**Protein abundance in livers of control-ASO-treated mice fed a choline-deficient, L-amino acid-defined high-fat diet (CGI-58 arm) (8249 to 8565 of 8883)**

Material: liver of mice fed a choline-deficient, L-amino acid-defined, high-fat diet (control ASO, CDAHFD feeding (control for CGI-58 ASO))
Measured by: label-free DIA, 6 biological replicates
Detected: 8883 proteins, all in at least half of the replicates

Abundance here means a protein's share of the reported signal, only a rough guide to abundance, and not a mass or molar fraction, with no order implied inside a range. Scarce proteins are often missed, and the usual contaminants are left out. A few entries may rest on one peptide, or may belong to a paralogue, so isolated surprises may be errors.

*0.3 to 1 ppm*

| gene name | protein name |
| --- | --- |
| 2700097O09Rik | RIKEN cDNA 2700097O09 gene |
| Abca2 | ATP-binding cassette sub-family A member 2 |
| Abcc10 | ATP-binding cassette sub-family C member 10 |
| Abcg1 | ATP-binding cassette sub-family G member 1 |
| Acap1 | Arf-GAP with coiled-coil, ANK repeat and PH domain-containing protein 1 |
| Adcy7 | Adenylate cyclase type 7 |
| Adgrf1 | Adhesion G-protein coupled receptor F1 |
| Afap1 | Actin filament-associated protein 1 |
| Afap1l1 | Actin filament-associated protein 1-like 1 |
| Agap1 | Arf-GAP with GTPase, ANK repeat and PH domain-containing protein 1 |
| Agtpbp1 | Cytosolic carboxypeptidase 1 |
| Agtr1a | Type-1 angiotensin II receptor A |
| Alkbh8 | tRNA (carboxymethyluridine(34)-5-O)-methyltransferase ALKBH8 |
| Amotl2 | Angiomotin-like protein 2 |
| Anapc16 | Anaphase-promoting complex subunit 16 |
| Angptl2 | Angiopoietin-related protein 2 |
| Ankrd11 | Ankyrin repeat domain-containing protein 11 |
| Ankrd13c | Ankyrin repeat domain-containing protein 13C |
| Arhgap15 | Rho GTPase-activating protein 15 |
| Arl4a | ADP-ribosylation factor-like protein 4A |
| Arl5a | ADP-ribosylation factor-like protein 5A |
| Arrdc1 | Arrestin domain-containing protein 1 |
| Asb13 | Ankyrin repeat and SOCS box protein 13 |
| Atat1 | Alpha-tubulin N-acetyltransferase 1 |
| Atn1 | Atrophin-1 |
| Atp13a2 | Polyamine-transporting ATPase 13A2 |
| Atrip | ATR-interacting protein |
| B430306N03Rik | CRKD-binding protein |
| Bcl3 | B-cell lymphoma 3 protein homolog |
| Bend3 | BEN domain-containing protein 3 |
| Brms1l | Breast cancer metastasis-suppressor 1-like protein |
| Brpf3 | Bromodomain and PHD finger-containing protein 3 |
| Btbd2 | BTB (POZ) domain containing 2 |
| Btrc | F-box/WD repeat-containing protein 1A |
| Calhm6 | Calcium homeostasis modulator protein 6 |
| Cbx8 | Chromobox protein homolog 8 |
| Ccdc102a | Coiled-coil domain-containing protein 102A |
| Ccdc88a | Girdin |
| Ccn2 | CCN family member 2 |
| Ccr5 | C-C chemokine receptor type 5 |
| Cd86 | T-lymphocyte activation antigen CD86 |
| Cdr2l | Cerebellar degeneration-related protein 2-like |
| Cdyl | Chromodomain Y-like protein |
| Cep68 | Centrosomal protein of 68 kDa |
| Cerk | Ceramide kinase |
| Chp2 | Calcineurin B homologous protein 2 |
| Chsy3/Chsy1 | Chondroitin sulfate synthase 3 |
| Ckap2 | Cytoskeleton-associated protein 2 |
| Clk1 | Dual specificity protein kinase CLK1 |
| Cma1 | Chymase |
| Col5a2 | Collagen alpha-2(V) chain |
| Cped1 | Cadherin-like and PC-esterase domain containing 1 |
| Crim1 | Cysteine-rich motor neuron 1 protein |
| Crmp1 | Dihydropyrimidinase-related protein 1 |
| Cryab | Alpha-crystallin B chain |
| Csnk1e | Casein kinase I isoform epsilon |
| Ctf1 | Cardiotrophin-1 |
| Ctrb1 | Chymotrypsinogen B |
| Cuedc2 | CUE domain-containing protein 2 |
| Cxxc5 | CXXC-type zinc finger protein 5 |
| Cyp2c55 | Cytochrome P450 2C55 |
| D8Ertd738e | Leydig cell tumor 10 kDa protein homolog |
| Dbp | D site-binding protein |
| Dck | Deoxycytidine kinase |
| Dedd | Death effector domain-containing protein |
| Dgcr2 | Integral membrane protein DGCR2/IDD |
| Dnajc4 | DnaJ homolog subfamily C member 4 |
| Dusp11 | RNA/RNP complex-1-interacting phosphatase |
| Eapp | E2F-associated phosphoprotein |
| Egfl7 | Epidermal growth factor-like protein 7 |
| Eif1b | Eukaryotic translation initiation factor 1b |
| Emb | Embigin |
| Endov | Endonuclease V |
| Ercc6l | DNA excision repair protein ERCC-6-like |
| Ermap | Erythroid membrane-associated protein |
| Ezh1 | Histone-lysine N-methyltransferase EZH1 |
| F2r | Proteinase-activated receptor 1 |
| Fam104a | Family with sequence similarity 104, member A |
| Fam118b | Protein FAM118B |
| Fam171a1 | Family with sequence similarity 171, member A1 |
| Fastkd1 | FAST kinase domain-containing protein 1, mitochondrial |
| Fbxl3 | F-box/LRR-repeat protein 3 |
| Fbxo28 | F-box only protein 28 |
| Fchsd1 | F-BAR and double SH3 domains protein 1 |
| Fgd3 | FYVE, RhoGEF and PH domain-containing protein 3 |
| Fkrp | Ribitol 5-phosphate transferase FKRP |
| Fosl2 | Fos-related antigen 2 |
| Foxp1 | Forkhead box protein P1 |
| Fpr2 | Formyl peptide receptor 2 |
| Frmd6 | FERM domain-containing protein 6 |
| Fzr1 | Fizzy-related protein homolog |
| Gatad1 | GATA zinc finger domain-containing protein 1 |
| Gdf2 | Growth/differentiation factor 2 |
| Gimap7 | GTPase, IMAP family member 7 |
| Gins3 | DNA replication complex GINS protein PSF3 |
| Glcci1 | Glucocorticoid-induced transcript 1 protein |
| Gmcl1 | Germ cell-less protein-like 1 |
| Gnptab | N-acetylglucosamine-1-phosphotransferase subunits alpha/beta |
| Golm2 | Protein GOLM2 |
| Gon7 | EKC/KEOPS complex subunit GON7 |
| Gpatch4 | G patch domain-containing protein 4 |
| Gpr143 | G-protein coupled receptor 143 |
| Gsap | Gamma-secretase-activating protein |
| Gse1 | Genetic suppressor element 1 |
| Gstcd | Glutathione S-transferase C-terminal domain-containing protein |
| Harbi1 | Putative nuclease HARBI1 |
| Hdac5 | Histone deacetylase 5 |
| Hmgn2 | Non-histone chromosomal protein HMG-17 |
| Hmmr | Hyaluronan mediated motility receptor |
| Hnf1b | Hepatocyte nuclear factor 1-beta |
| Ice2 | Little elongation complex subunit 2 |
| Ift172 | Intraflagellar transport protein 172 homolog |
| Igh-VJ558 | Ig heavy chain V region 108A |
| Ighv1-26 | Ig heavy chain V region MOPC 104E |
| Ighv1-5 | Immunoglobulin heavy variable V1-5 |
| Ighv1-61 | Ig heavy chain V region 3 |
| Ighv1-62-2 | Immunoglobulin heavy variable 1-62-2 |
| Ighv1-74 | Ig heavy chain V region 102 |
| Igkv5-43 | Immunoglobulin kappa chain variable 5-43 |
| Igkv8-27 | Immunoglobulin kappa chain variable 8-27 |
| Igsf11 | Immunoglobulin superfamily member 11 |
| Igsf5 | Immunoglobulin superfamily member 5 |
| Igsf6 | Immunoglobulin superfamily member 6 |
| Ikzf1 | DNA-binding protein Ikaros |
| Il2rg | Cytokine receptor common subunit gamma |
| Il3ra | Interleukin-3 receptor subunit alpha |
| Ing1 | Inhibitor of growth protein 1 |
| Ing3 | Inhibitor of growth protein 3 |
| Ing5 | Inhibitor of growth protein 5 |
| Insig2 | Insulin-induced gene 2 protein |
| Ip6k2 | Inositol hexakisphosphate kinase 2 |
| Itgb2l | Integrin beta-2-like protein |
| Itpka | Inositol-trisphosphate 3-kinase A |
| Jak3 | Tyrosine-protein kinase JAK3 |
| Jmjd4 | 2-oxoglutarate and iron-dependent oxygenase JMJD4 |
| Kansl1 | KAT8 regulatory NSL complex subunit 1 |
| Katnal1 | Katanin p60 ATPase-containing subunit A-like 1 |
| Kdm5b | Lysine-specific demethylase 5B |
| Kdm6a | Lysine-specific demethylase 6A |
| Kdm8 | Bifunctional peptidase and arginyl-hydroxylase JMJD5 |
| Kiaa0232 | Uncharacterized protein KIAA0232 |
| Kif4 | Chromosome-associated kinesin KIF4 |
| Klf12 | Krueppel-like factor 12 |
| Klhdc2 | Kelch domain-containing protein 2 |
| Klhl1 | Kelch-like protein 1 |
| Leprot | Leptin receptor gene-related protein |
| Limch1 | LIM and calponin homology domains-containing protein 1 |
| Lrmda | Leucine-rich melanocyte differentiation-associated protein |
| Lrp10 | Low-density lipoprotein receptor-related protein 10 |
| Lyrm9 | LYR motif-containing protein 9 |
| Man1c1 | alpha-1,2-Mannosidase |
| Map3k1 | Mitogen-activated protein kinase kinase kinase 1 |
| Map3k6 | Mitogen-activated protein kinase kinase kinase 6 |
| Mapk7 | Mitogen-activated protein kinase 7 |
| Marchf8 | E3 ubiquitin-protein ligase MARCHF8 |
| Mark4 | MAP/microtubule affinity-regulating kinase 4 |
| Mb | Myoglobin |
| Mettl25 | Probable methyltransferase-like protein 25 |
| Mfsd12 | Major facilitator superfamily domain-containing protein 12 |
| Micu3 | Calcium uptake protein 3, mitochondrial |
| Mief2 | Mitochondrial dynamics protein MID49 |
| Mitd1 | MIT domain-containing protein 1 |
| Mllt10 | Protein AF-10 |
| Mmadhc | Cobalamin trafficking protein CblD |
| Morc2a | ATPase MORC2A |
| Mpzl1 | Myelin protein zero-like protein 1 |
| Mrap | Melanocortin-2 receptor accessory protein |
| Mrm1 | rRNA methyltransferase 1, mitochondrial |
| Mrs2 | Magnesium transporter MRS2 homolog, mitochondrial |
| Msantd2 | Myb/SANT-like DNA-binding domain-containing protein 2 |
| Mtcl2 | Microtubule cross-linking factor 2 |
| Mtf1 | Metal regulatory transcription factor 1 |
| Mthfd2 | Bifunctional methylenetetrahydrofolate dehydrogenase/cyclohydrolase, mitochondrial |
| Mtmr4 | Phosphatidylinositol-3,5-bisphosphate 3-phosphatase MTMR4 |
| Mxra7 | Matrix-remodeling-associated protein 7 |
| Myo5a | Unconventional myosin-Va |
| Naf1 | H/ACA ribonucleoprotein complex non-core subunit NAF1 |
| Ncapg2 | Condensin-2 complex subunit G2 |
| Ncaph | Condensin complex subunit 2 |
| Ncaph2 | Condensin-2 complex subunit H2 |
| Nfat5 | Nuclear factor of activated T-cells 5 |
| Nlrp12 | NACHT, LRR and PYD domains-containing protein 12 |
| Npr3 | Atrial natriuretic peptide receptor 3 |
| Nprl2 | GATOR1 complex protein NPRL2 |
| Nsd1 | Histone-lysine N-methyltransferase, H3 lysine-36 specific |
| Nsd2 | Histone-lysine N-methyltransferase NSD2 |
| Nudt15 | Nucleotide triphosphate diphosphatase NUDT15 |
| Oas2 | 2'-5'-oligoadenylate synthase 2 |
| Ogfrl1 | Opioid growth factor receptor-like protein 1 |
| Orc5 | Origin recognition complex subunit 5 |
| Osbpl7 | Oxysterol-binding protein |
| Otud3 | OTU domain-containing protein 3 |
| Otud5 | OTU domain-containing protein 5 |
| Pamr1 | Inactive serine protease PAMR1 |
| Paxip1 | PAX-interacting protein 1 |
| Pbx2/Pbx1/Pbx3 | Pre-B-cell leukemia transcription factor 2 |
| Pcdh7 | Protocadherin 7 |
| Pde4d | 3',5'-cyclic-AMP phosphodiesterase 4D |
| Pdlim2 | PDZ and LIM domain protein 2 |
| Peli2 | E3 ubiquitin-protein ligase pellino homolog 2 |
| Per1 | Period circadian protein homolog 1 |
| Phactr2 | Phosphatase and actin regulator |
| Phf11b | PHD finger protein 11B |
| Phlpp1 | PH domain leucine-rich repeat-containing protein phosphatase 1 |
| Pira2 | Paired-Ig-like receptor A2 |
| Poc5 | Centrosomal protein POC5 |
| Podn | Podocan |
| Pole4 | DNA polymerase epsilon subunit 4 |
| Pot1 | Protection of telomeres protein 1 |
| Ppp1r1b | Protein phosphatase 1 regulatory subunit 1B |
| Ppp1r3c | Protein phosphatase 1 regulatory subunit 3C |
| Ppp1r3d | Protein phosphatase 1 regulatory subunit |
| Pradc1 | Protease-associated domain-containing protein 1 |
| Prc1 | Protein regulator of cytokinesis 1 |
| Prelid3b | PRELI domain containing protein 3B |
| Prex2 | Phosphatidylinositol 3,4,5-trisphosphate-dependent Rac exchanger 2 protein |
| Pstpip1 | Proline-serine-threonine phosphatase-interacting protein 1 |
| Ptov1/Med25 | Prostate tumor-overexpressed gene 1 protein homolog |
| Ptpn7 | Tyrosine-protein phosphatase non-receptor type 7 |
| Rab11fip5 | Rab11 family-interacting protein 5 |
| Rassf4 | Ras association domain-containing protein 4 |
| Rassf5 | Ras association domain-containing protein 5 |
| Rb1 | Retinoblastoma-associated protein |
| Rbm12b2 | RNA-binding protein 12B-B |
| Rccd1 | RCC1 domain-containing protein 1 |
| Recql5 | ATP-dependent DNA helicase Q5 |
| Rnf125 | E3 ubiquitin-protein ligase RNF125 |
| Rnf139 | E3 ubiquitin-protein ligase RNF139 |
| Rnf19a | E3 ubiquitin-protein ligase RNF19A |
| Rnf6 | E3 ubiquitin-protein ligase RNF6 |
| Rpp21 | Ribonuclease P protein subunit p21 |
| Rundc1 | RUN domain-containing protein 1 |
| Rxrg | Retinoic acid receptor RXR-gamma |
| Rybp | RING1 and YY1-binding protein |
| Samd4a | Protein Smaug homolog 1 |
| Scai | Protein SCAI |
| Scaper | S phase cyclin A-associated protein in the ER |
| Scd1 | Acyl-CoA desaturase 1 |
| Senp1 | Sentrin-specific protease 1 |
| Senp2 | Sentrin-specific protease 2 |
| Setx | Probable helicase senataxin |
| Sfmbt1 | Scm-like with four MBT domains protein 1 |
| Sh2b2 | SH2B adapter protein 2 |
| Sh2b3 | SH2B adapter protein 3 |
| Sh3bp5l | SH3 domain-binding protein 5-like |
| Siah1a/Siah1b | E3 ubiquitin-protein ligase SIAH1A |
| Slamf1 | Signaling lymphocytic activation molecule |
| Slc16a5 | Monocarboxylate transporter 6 |
| Slc29a3 | Equilibrative nucleoside transporter 3 |
| Slc35d2 | Nucleotide sugar transporter SLC35D2 |
| Slc45a3 | Solute carrier family 45 member 3 |
| Slc8b1 | Mitochondrial sodium/calcium exchanger protein |
| Smad3 | Mothers against decapentaplegic homolog 3 |
| Smad9 | Mothers against decapentaplegic homolog 9 |
| Smap | Small acidic protein |
| Smoc2 | SPARC-related modular calcium-binding protein 2 |
| Smpdl3b | Acid sphingomyelinase-like phosphodiesterase 3b |
| Snrnp48 | U11/U12 small nuclear ribonucleoprotein 48 kDa protein |
| Sorl1 | Sortilin-related receptor |
| Sp140 | Sp140 nuclear body protein |
| Sp4 | Transcription factor Sp4 |
| Spc25 | Kinetochore protein Spc25 |
| Ssh2 | Protein phosphatase Slingshot homolog 2 |
| St3gal6 | Type 2 lactosamine alpha-2,3-sialyltransferase |
| Svip | Small VCP/p97-interacting protein |
| Tecpr2 | Tectonin beta-propeller repeat containing 2 |
| Thrb | Thyroid hormone receptor beta |
| Tlr8 | Toll-like receptor 8 |
| Tlr9 | Toll-like receptor 9 |
| Tmem147 | BOS complex subunit TMEM147 |
| Tmem67 | Meckelin |
| Tmem94 | Transmembrane protein 94 |
| Tmtc4 | Protein O-mannosyl-transferase TMTC4 |
| Tnip2 | TNFAIP3-interacting protein 2 |
| Trappc2 | Trafficking protein particle complex subunit 2 |
| Trappc6a | Trafficking protein particle complex subunit 6A |
| Trim44 | Tripartite motif-containing protein 44 |
| Tspan15 | Tetraspanin-15 |
| Ttc14 | Tetratricopeptide repeat protein 14 |
| Tubgcp5 | Gamma-tubulin complex component 5 |
| Tuft1 | Tuftelin |
| Ubl3 | Ubiquitin-like protein 3 |
| Ubn1 | Ubinuclein-1 |
| Ugcg | Ceramide glucosyltransferase |
| Uhrf1 | E3 ubiquitin-protein ligase UHRF1 |
| Ulk2 | Serine/threonine-protein kinase ULK2 |
| Unkl | Putative E3 ubiquitin-protein ligase UNKL |
| Upf3a | UPF3 regulator of nonsense transcripts homolog A (Yeast) |
| Usp1 | Ubiquitin carboxyl-terminal hydrolase 1 |
| Usp20 | Ubiquitin carboxyl-terminal hydrolase 20 |
| Usp22 | Ubiquitin carboxyl-terminal hydrolase 22 |
| Usp36 | Ubiquitin carboxyl-terminal hydrolase 36 |
| Vgll4 | Transcription cofactor vestigial-like protein 4 |
| Vsir | V-type immunoglobulin domain-containing suppressor of T-cell activation |
| Vwa1 | von Willebrand factor A domain-containing protein 1 |
| Wdr62 | WD repeat-containing protein 62 |
| Wdr76 | WD repeat-containing protein 76 |
| Wrap73 | WD repeat-containing protein WRAP73 |
| Zcchc7 | Zinc finger CCHC domain-containing protein 7 |
| Zdhhc7 | Palmitoyltransferase ZDHHC7 |
| Zeb1 | Zinc finger E-box-binding homeobox 1 |
| Zfand5 | AN1-type zinc finger protein 5 |
| Zfhx2/Zfhx4/Zfhx3 | Zinc finger homeobox protein 2 |
| Zfp119a | KRAB zinc finger protein |
| Zfp217 | Zinc finger protein 217 |
| Zfp36 | mRNA decay activator protein ZFP36 |
| Zfp644 | Zinc finger protein 644 |
| Znf260/Znf146 | Zinc finger protein 260 |
| Znf263 | Zinc finger protein 263 |
| Znf276 | Zinc finger protein 276 |
| Znf467 | Zinc finger protein 467 |
| Znf513 | Zinc finger protein 513 |
| Znf654 | Zinc finger protein 654 |
| Znf668 | Zinc finger protein 668 |
| Znf691 | Zinc finger protein 691 |
| Znf740 | Zinc finger protein 740 |
| Znf768 | Zinc finger protein 768 |